## frr – Ribosome-recycling factor in Enterococcus faecalis

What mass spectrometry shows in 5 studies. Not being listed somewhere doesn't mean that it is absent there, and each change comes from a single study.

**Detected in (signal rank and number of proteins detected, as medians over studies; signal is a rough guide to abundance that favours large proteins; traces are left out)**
- biofilm (Proteus mirabilis with Enterococcus faecalis): rank 44 of 5000 (1 study)
- cultured cells: rank 70 of 1700 (3 studies, 64 to 110)

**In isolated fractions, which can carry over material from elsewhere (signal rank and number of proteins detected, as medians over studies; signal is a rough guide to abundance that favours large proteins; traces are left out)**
- cultured cells, soluble fraction: rank 110 of 1500 (1 study)